== B4FNT1, Elongation factor 1-beta, Zea mays ==

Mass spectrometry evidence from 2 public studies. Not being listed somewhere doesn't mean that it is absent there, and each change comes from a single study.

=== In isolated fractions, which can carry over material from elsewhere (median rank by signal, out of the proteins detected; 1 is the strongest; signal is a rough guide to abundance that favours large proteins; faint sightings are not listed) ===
root, soluble fraction  no. 73 of 1100 (1 study)
leaf, depleted of abundant proteins  no. 580 of 2100 (1 study)

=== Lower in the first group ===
drought (10 days) vs well-watered, in inbred B73 [RuBisCO-depleted leaf extracts of maize inbred B73]: 2.4× (n=3)